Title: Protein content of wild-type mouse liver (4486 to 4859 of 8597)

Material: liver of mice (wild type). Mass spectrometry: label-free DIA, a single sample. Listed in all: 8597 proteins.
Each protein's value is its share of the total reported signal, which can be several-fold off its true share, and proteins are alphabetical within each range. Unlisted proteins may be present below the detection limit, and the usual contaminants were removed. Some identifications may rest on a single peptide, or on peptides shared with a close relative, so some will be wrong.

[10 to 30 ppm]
* Aacs Acetoacetyl-CoA synthetase
* Aamdc Mth938 domain-containing protein
* Abt1 Activator of basal transcription 1
* Acbd6 Acyl-CoA-binding domain-containing protein 6
* Acsl3 Fatty acid CoA ligase Acsl3
* Adam23 Disintegrin and metalloproteinase domain-containing protein 23
* Ago1 Protein argonaute-1
* Ahdc1 Transcription factor Gibbin
* Alas2 5-aminolevulinate synthase, erythroid-specific, mitochondrial
* Alg2 Alpha-1,3/1,6-mannosyltransferase ALG2
* Alox12 Polyunsaturated fatty acid lipoxygenase ALOX12
* Amph Amphiphysin
* Appl2 DCC-interacting protein 13-beta
* Aptx Aprataxin
* Arap1 Arf-GAP with Rho-GAP domain, ANK repeat and PH domain-containing protein 1
* Arfgef2 Brefeldin A-inhibited guanine nucleotide-exchange protein 2
* Arhgef18 Rho guanine nucleotide exchange factor 18
* Arid1a AT-rich interactive domain-containing protein 1A
* Arih1 E3 ubiquitin-protein ligase ARIH1
* Arl5b ADP-ribosylation factor-like protein 5B
* Armc8 Armadillo repeat-containing protein 8
* Art4 Ecto-ADP-ribosyltransferase 4
* Atad5 ATPase family AAA domain-containing protein 5
* Ate1 Arginyl-tRNA--protein transferase 1
* Atg12 Ubiquitin-like protein ATG12
* Atn1 Atrophin-1
* B4galt5 Beta-1,4-galactosyltransferase 5
* Bad Bcl2-associated agonist of cell death
* Bcl7c B-cell CLL/lymphoma 7 protein family member C
* Bclaf1 Bcl-2-associated transcription factor 1
* Bloc1s1 Biogenesis of lysosome-related organelles complex 1 subunit 1
* Bnip3l BCL2/adenovirus E1B 19 kDa protein-interacting protein 3-like
* Brox BRO1 domain-containing protein BROX
* C1rl Complement C1r subcomponent-like protein
* C2cd2l Phospholipid transfer protein C2CD2L
* C8b Complement component C8 beta chain
* C9 Complement component C9
* Calcrl Calcitonin gene-related peptide type 1 receptor
* Cars2 Probable cysteine--tRNA ligase, mitochondrial
* Casp1 Caspase-1
* Ccdc167 Coiled-coil domain-containing protein 167
* Cd180 CD180 antigen
* Cd5l CD5 antigen-like
* Cdc42bpa Serine/threonine-protein kinase MRCK alpha
* Cdc73 Parafibromin
* Cdkal1 Threonylcarbamoyladenosine tRNA methylthiotransferase
* Cebpa CCAAT/enhancer-binding protein alpha
* Cep43 Centrosomal protein 43
* Cert1 Ceramide transfer protein
* Cgn Cingulin
* Chka Choline kinase alpha
* Chpt1 Cholinephosphotransferase 1
* Cldn5 Claudin-5
* Cldn7 Claudin-7
* Cnot11 CCR4-NOT transcription complex subunit 11
* Colec11 Collectin-11
* Coq8b Atypical kinase COQ8B, mitochondrial
* Cox19 Cytochrome c oxidase assembly protein COX19
* Cpn1 Carboxypeptidase N catalytic chain
* Crnkl1 Crooked neck-like protein 1
* Csnk1d Casein kinase I isoform delta
* Csrp2 Cysteine and glycine-rich protein 2
* Cstf3 Cleavage stimulation factor subunit 3
* Ctr9 RNA polymerase-associated protein CTR9 homolog
* Ctss Cathepsin S
* Cwf19l2 CWF19-like protein 2
* Cyp2c39 Cytochrome P450 2C39
* Cyth4 Cytohesin-4
* Daam1 Disheveled-associated activator of morphogenesis 1
* Dclk1 Serine/threonine-protein kinase DCLK1
* Dcp1a mRNA-decapping enzyme 1A
* Dctn4 Dynactin subunit 4
* Dctn6 Dynactin subunit 6
* Dcun1d5 DCN1-like protein 5
* Ddx18 ATP-dependent RNA helicase DDX18
* Dennd4c DENN domain-containing protein 4C
* Dennd5a DENN domain-containing protein 5A
* Desi1 Desumoylating isopeptidase 1
* Dgat2 Diacylglycerol O-acyltransferase 2
* Dhx57 Putative ATP-dependent RNA helicase DHX57
* Dis3 Exosome complex exonuclease RRP44
* Dlgap4 Disks large-associated protein 4
* Dnajc12 DnaJ homolog subfamily C member 12
* Dop1b Protein DOP1B
* Dpm3 Dolichol-phosphate mannosyltransferase subunit 3
* Dpy19l1 Protein C-mannosyl-transferase DPY19L1
* Dqx1 ATP-dependent RNA helicase homolog DQX1
* Dtnbp1 Dysbindin
* Eef1e1 Eukaryotic translation elongation factor 1 epsilon-1
* Efr3a Protein EFR3 homolog A
* Elac2 Zinc phosphodiesterase ELAC protein 2
* Eml1 Echinoderm microtubule-associated protein-like 1
* Epm2aip1 EPM2A-interacting protein 1
* Erbb3 Receptor tyrosine-protein kinase erbB-3
* Erbin Erbin
* Exoc3 Exocyst complex component 3
* Exoc5 Exocyst complex component 5
* Exosc2 Exosome complex component RRP4
* F13b Coagulation factor XIII B chain
* Fam193b Protein FAM193B
* Fam98a Protein FAM98A
* Fap Prolyl endopeptidase FAP
* Fbxo21 F-box only protein 21
* Fermt3 Fermitin family homolog 3
* Fhl1 Four and a half LIM domains protein 1
* Fig4 Polyphosphoinositide phosphatase
* Fmr1 Fragile X messenger ribonucleoprotein 1
* Fnbp1 Formin-binding protein 1
* Folr2 Folate receptor beta
* Foxk1 Forkhead box protein K1
* Foxo1 Forkhead box protein O1
* Fto Alpha-ketoglutarate-dependent dioxygenase FTO
* Fyco1 FYVE and coiled-coil domain-containing protein 1
* Gabarap Gamma-aminobutyric acid receptor-associated protein
* Gabbr2 Gamma-aminobutyric acid type B receptor subunit 2
* Gngt2 Guanine nucleotide-binding protein G(I)/G(S)/G(O) subunit gamma-T2
* Gnl1 Guanine nucleotide-binding protein-like 1
* Gnpda2 Glucosamine-6-phosphate deaminase 2
* Gpat4 Glycerol-3-phosphate acyltransferase 4
* Gpkow G-patch domain and KOW motifs-containing protein
* Gtf2b Transcription initiation factor IIB
* Gtf2f1 General transcription factor IIF subunit 1
* Gtpbp8 GTP-binding protein 8
* Hmbox1 Homeobox-containing protein 1
* Igfals Insulin-like growth factor-binding protein complex acid labile subunit
* Ikbkb Inhibitor of nuclear factor kappa-B kinase subunit beta
* Ipo11 Importin-11
* Ipo13 Importin-13
* Irak4 Interleukin-1 receptor-associated kinase 4
* Kctd10 BTB/POZ domain-containing adapter for CUL3-mediated RhoA degradation protein 3
* Kif21b Kinesin-like protein KIF21B
* Kiz Centrosomal protein kizuna
* Lipt1 Lipoyl amidotransferase LIPT1, mitochondrial
* Lman2l VIP36-like protein
* Lnpk Endoplasmic reticulum junction formation protein lunapark
* Lpxn Leupaxin
* Lrrc45 Leucine-rich repeat-containing protein 45
* Magi1 Membrane-associated guanylate kinase, WW and PDZ domain-containing protein 1
* Mapda N6-Methyl-AMP deaminase
* Mea1 Male-enhanced antigen 1
* Mettl6 tRNA N(3)-cytidine methyltransferase METTL6
* Minpp1 Multiple inositol polyphosphate phosphatase 1
* Mmgt1 ER membrane protein complex subunit 5
* Mob1b MOB kinase activator 1B
* Mre11 Double-strand break repair protein MRE11
* Mreg Melanoregulin
* Mrfap1 MORF4 family-associated protein 1
* Mrpl40 Large ribosomal subunit protein mL40
* Mrps18a Large ribosomal subunit protein mL66
* Mrtfb Myocardin-related transcription factor B
* Mterf2 Transcription termination factor 2, mitochondrial
* Myh3 Myosin-3
* Mylk3 Myosin light chain kinase 3
* Myo3b Myosin-IIIb
* Ncoa5 Nuclear receptor coactivator 5
* Ndc1 Nucleoporin NDC1
* Nectin3 Nectin-3
* Nfya Nuclear transcription factor Y subunit alpha
* Nfyc Nuclear transcription factor Y subunit gamma
* Nhlrc3 NHL repeat-containing protein 3
* Nid1 Nidogen-1
* Nmnat3 Nicotinamide/nicotinic acid mononucleotide adenylyltransferase 3
* Nos1ap Carboxyl-terminal PDZ ligand of neuronal nitric oxide synthase protein
* Nxf1 Nuclear RNA export factor 1
* Oga Protein O-GlcNAcase
* Pak1ip1 p21-activated protein kinase-interacting protein 1
* Parp3 Protein mono-ADP-ribosyltransferase PARP3
* Parpbp PCNA-interacting partner
* Paxbp1 PAX3- and PAX7-binding protein 1
* Pdgfrb Platelet-derived growth factor receptor beta
* Pdlim7 PDZ and LIM domain protein 7
* Pecam1 Platelet endothelial cell adhesion molecule
* Pet100 Protein PET100 homolog, mitochondrial
* Pex13 Peroxisomal membrane protein PEX13
* Phkg2 Phosphorylase b kinase gamma catalytic chain, liver/testis isoform
* Pi4kb Phosphatidylinositol 4-kinase beta
* Pin4 Peptidyl-prolyl cis-trans isomerase NIMA-interacting 4
* Plcxd2 PI-PLC X domain-containing protein 2
* Plekha7 Pleckstrin homology domain-containing family A member 7
* Plekhf1 Pleckstrin homology domain-containing family F member 1
* Plgrkt Plasminogen receptor (KT)
* Pnkd Probable thioesterase PNKD
* Podxl Podocalyxin
* Pofut1 GDP-fucose protein O-fucosyltransferase 1
* Polb DNA polymerase beta
* Pole3 DNA polymerase epsilon subunit 3
* Polr2c DNA-directed RNA polymerase II subunit RPB3
* Polr3k DNA-directed RNA polymerase III subunit RPC10
* Pomt1 Protein O-mannosyl-transferase 1
* Ppcdc Phosphopantothenoylcysteine decarboxylase
* Ppp4r2 Serine/threonine-protein phosphatase 4 regulatory subunit 2
* Ppwd1 Peptidylprolyl isomerase domain and WD repeat-containing protein 1
* Prkd2 Serine/threonine-protein kinase D2
* Proc Vitamin K-dependent protein C
* Prrc2c Protein PRRC2C
* Ptpmt1 Phosphatidylglycerophosphatase and protein-tyrosine phosphatase 1
* Ptpn21 Tyrosine-protein phosphatase non-receptor type 21
* Ptprc Receptor-type tyrosine-protein phosphatase C
* Pum2 Pumilio homolog 2
* Pxn Paxillin
* Pyhin1 Pyrin and HIN domain-containing protein 1
* Q80WR5 UPF0688 protein C1orf174 homolog
* Qrich1 Transcriptional regulator QRICH1
* Qsox2 Sulfhydryl oxidase 2
* Rab12 Ras-related protein Rab-12
* Rab17 Ras-related protein Rab-17
* Rab8b Ras-related protein Rab-8B
* Rabif Guanine nucleotide exchange factor MSS4
* Rad50 DNA repair protein RAD50
* Raver1 Ribonucleoprotein PTB-binding 1
* Rcn2 Reticulocalbin-2
* Rdh13 Retinol dehydrogenase 13
* Rdh14 Retinol dehydrogenase 14
* Retreg1 Reticulophagy regulator 1
* Rex1bd Required for excision 1-B domain-containing protein
* Rfc4 Replication factor C subunit 4
* Riok3 Serine/threonine-protein kinase RIO3
* Rmc1 Regulator of MON1-CCZ1 complex
* Rmnd5a E3 ubiquitin-protein ligase RMND5A
* Rnaseh2b Ribonuclease H2 subunit B
* Rnf2 E3 ubiquitin-protein ligase RING2
* Rnf7 RING-box protein 2
* Rpain RPA-interacting protein
* Rpl7l1 Large ribosomal subunit protein uL30-like 1
* Rpp25l Ribonuclease P protein subunit p25-like protein
* Rps6kb2 Ribosomal protein S6 kinase beta-2
* Rragc Ras-related GTP-binding protein C
* RtcA RNA 3'-terminal phosphate cyclase
* Rtn3 Reticulon-3
* Sars2 Serine--tRNA ligase, mitochondrial
* Scin Scinderin
* Sec22a Vesicle-trafficking protein SEC22a
* Selenom Selenoprotein M
* Selenos Selenoprotein S
* Septin6 Septin-6
* Serf2 Small EDRK-rich factor 2
* Sfswap Splicing factor, suppressor of white-apricot homolog
* Sh2b1 SH2B adapter protein 1
* Sh2d4a SH2 domain-containing protein 4A
* Sh3bp1 SH3 domain-binding protein 1
* Slc13a3 Na(+)/dicarboxylate cotransporter 3
* Slc25a46 Mitochondrial outer membrane protein SLC25A46
* Slc30a5 Proton-coupled zinc antiporter SLC30A5
* Slc35b3 Adenosine 3'-phospho 5'-phosphosulfate transporter 2
* Slc44a1 Choline transporter-like protein 1
* Sms Spermine synthase
* Snapin SNARE-associated protein Snapin
* Spata13 Spermatogenesis-associated protein 13
* Spryd7 SPRY domain-containing protein 7
* Src Proto-oncogene tyrosine-protein kinase Src
* Srpk2 SRSF protein kinase 2
* Ss18 Protein SSXT
* St3gal5 Lactosylceramide alpha-2,3-sialyltransferase
* Stambp STAM-binding protein
* Stard13 StAR-related lipid transfer protein 13
* Stk25 Serine/threonine-protein kinase 25
* Stx16 Syntaxin-16
* Sumf2 Inactive C-alpha-formylglycine-generating enzyme 2
* Susd2 Sushi domain-containing protein 2
* Swap70 Switch-associated protein 70
* Syf2 Pre-mRNA-splicing factor SYF2
* Sytl4 Synaptotagmin-like protein 4
* Tacc1 Transforming acidic coiled-coil-containing protein 1
* Taf10 Transcription initiation factor TFIID subunit 10
* Tamm41 Phosphatidate cytidylyltransferase, mitochondrial
* Taok1 Serine/threonine-protein kinase TAO1
* Tatdn1 Deoxyribonuclease TATDN1
* Tbxas1 Thromboxane-A synthase
* TCAIM T-cell activation inhibitor, mitochondrial
* Tcn2 Transcobalamin-2
* Tcof1 Treacle protein
* Timm10b Mitochondrial import inner membrane translocase subunit Tim10 B
* Timm22 Mitochondrial import inner membrane translocase subunit Tim22
* Tmem128 Transmembrane protein 128
* Tmem161a Transmembrane protein 161A
* Tmem186 Transmembrane protein 186
* Tmem208 Transmembrane protein 208
* Tnfrsf1b Tumor necrosis factor receptor superfamily member 1B
* Toe1 Target of EGR1 protein 1
* Tp53rkb EKC/KEOPS complex subunit Tp53rkb
* Trafd1 TRAF-type zinc finger domain-containing protein 1
* Trappc12 Trafficking protein particle complex subunit 12
* Trappc2l Trafficking protein particle complex subunit 2-like protein
* Trmt5 tRNA (guanine(37)-N(1))-methyltransferase
* Tspo Translocator protein
* Tssc4 U5 small nuclear ribonucleoprotein TSSC4
* Twnk Twinkle mtDNA helicase
* Tysnd1 Peroxisomal leader peptide-processing protease
* Uaca Uveal autoantigen with coiled-coil domains and ankyrin repeats
* Uba1y Ubiquitin-like modifier-activating enzyme 1 Y
* Ubap1 Ubiquitin-associated protein 1
* Ube2a Ubiquitin-conjugating enzyme E2 A
* Ubr2 E3 ubiquitin-protein ligase UBR2
* Uevld Ubiquitin-conjugating enzyme E2 variant 3
* Unc45b Protein unc-45 homolog B
* Uqcc1 Ubiquinol-cytochrome c reductase complex assembly factor 1
* Urm1 Ubiquitin-related modifier 1
* Usp16 Ubiquitin carboxyl-terminal hydrolase 16
* Vars2 Valine--tRNA ligase, mitochondrial
* Vcam1 Vascular cell adhesion protein 1
* Vhl von Hippel-Lindau disease tumor suppressor
* Vnn3 Vascular non-inflammatory molecule 3
* Vps16 Vacuolar protein sorting-associated protein 16 homolog
* Vps41 Vacuolar protein sorting-associated protein 41 homolog
* Wdr70 WD repeat-containing protein 70
* Wdr77 Methylosome protein WDR77
* Wrnip1 ATPase WRNIP1
* Wwox WW domain-containing oxidoreductase
* Ypel5 Protein yippee-like 5
* Zfr Zinc finger RNA-binding protein
* Znf277 Zinc finger protein 277
* Znf638 Zinc finger protein 638

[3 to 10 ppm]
* Abca1 Phospholipid-transporting ATPase ABCA1
* Abcg8 ATP-binding cassette sub-family G member 8
* Abraxas1 BRCA1-A complex subunit Abraxas 1
* Adprm Manganese-dependent ADP-ribose/CDP-alcohol diphosphatase
* Alg8 Dolichyl pyrophosphate Glc1Man9GlcNAc2 alpha-1,3-glucosyltransferase
* Ap1s2 AP-1 complex subunit sigma-2
* Ap3b2 AP-3 complex subunit beta-2
* Aplf Aprataxin and PNK-like factor
* Atp2b4 Plasma membrane calcium-transporting ATPase 4
* Bpnt2 Golgi-resident adenosine 3',5'-bisphosphate 3'-phosphatase
* C1qa Complement C1q subcomponent subunit A
* Cdc34 Ubiquitin-conjugating enzyme E2 R1
* Chchd6 MICOS complex subunit Mic25
* Dip2b Disco-interacting protein 2 homolog B
* Dnajc5 DnaJ homolog subfamily C member 5
* Dnm3 Dynamin-3
* Eepd1 Endonuclease/exonuclease/phosphatase family domain-containing protein 1
* Eno3 Beta-enolase
* Entr1 Endosome-associated-trafficking regulator 1
* Epdr1 Mammalian ependymin-related protein 1
* Exosc3 Exosome complex component RRP40
* Fam234b Protein FAM234B
* Gcc2 GRIP and coiled-coil domain-containing protein 2
* Gorasp1 Golgi reassembly-stacking protein 1
* Hspa14 Heat shock 70 kDa protein 14
* Igfbp7 Insulin-like growth factor-binding protein 7
* Ikbke Inhibitor of nuclear factor kappa-B kinase subunit epsilon
* Itga8 Integrin alpha-8
* Itgal Integrin alpha-L
* Itgb3 Integrin beta-3
* Klkb1 Plasma kallikrein
* Lims2 LIM and senescent cell antigen-like-containing domain protein 2
* Lsg1 Large subunit GTPase 1 homolog
* Mlxipl Carbohydrate-responsive element-binding protein
* Mtrfr Mitochondrial translation release factor in rescue
* Myom3 Myomesin-3
* Nfkbia NF-kappa-B inhibitor alpha
* Nrk Nik-related protein kinase
* Nup58 Nucleoporin p58/p45
* Pdcd11 Protein RRP5 homolog
* Pik3ca Phosphatidylinositol 4,5-bisphosphate 3-kinase catalytic subunit alpha isoform
* Ptpn12 Tyrosine-protein phosphatase non-receptor type 12
* Ptprj Receptor-type tyrosine-protein phosphatase eta
* Rabac1 Prenylated Rab acceptor protein 1
* Rbm38 RNA-binding protein 38
* Rfc2 Replication factor C subunit 2
* Rhod Rho-related GTP-binding protein RhoD
* Slc27a1 Long-chain fatty acid transport protein 1
* Stxbp1 Syntaxin-binding protein 1
* Tbc1d9b TBC1 domain family member 9B
* Tex2 Testis-expressed protein 2
* Th Tyrosine 3-monooxygenase
* Tk2 Thymidine kinase 2, mitochondrial
* Tor4a Torsin-4A
* Trappc1 Trafficking protein particle complex subunit 1
* U2af1l4 Splicing factor U2AF 26 kDa subunit
* Ube2o (E3-independent) E2 ubiquitin-conjugating enzyme UBE2O
* Ubp1 Upstream-binding protein 1
* Usp8 Ubiquitin carboxyl-terminal hydrolase 8
* Wdr82 WD repeat-containing protein 82
* Zhx3 Zinc fingers and homeoboxes protein 3
* Znf330 Zinc finger protein 330